## PSMA4 – Proteasome subunit alpha type in Gallus gallus

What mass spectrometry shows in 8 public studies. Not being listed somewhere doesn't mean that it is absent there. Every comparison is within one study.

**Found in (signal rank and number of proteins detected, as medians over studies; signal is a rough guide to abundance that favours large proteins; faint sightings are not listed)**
- brain  rank 330 of 6300 (1 study)
- chondrogenic micromass culture  rank 380 of 5900 (1 study)
- DT40 cells  rank 490 of 6100 (1 study)
- midbrain  rank 670 of 5800 (1 study)
- embryonic fibroblasts  rank 520 of 2300 (1 study)
- bursa of Fabricius (Gallus gallus with Reticuloendotheliosis virus)  rank 1300 of 5600 (1 study)
- liver  rank 2000 of 5300 (1 study)

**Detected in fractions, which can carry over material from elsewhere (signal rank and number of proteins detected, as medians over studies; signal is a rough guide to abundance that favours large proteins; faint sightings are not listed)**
- pectoralis major muscle, sarcoplasmic reticulum  rank 430 of 1700 (1 study)

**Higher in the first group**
- day 15 vs day 1 of chondrogenic culture [chondrogenic micromass cultures from chicken embryonic limb bud chondroprogenitor cells]: 1.8-fold (n=3)
- day 6 vs day 1 of chondrogenic culture [chondrogenic micromass cultures from chicken embryonic limb bud chondroprogenitor cells]: 1.8-fold (n=3)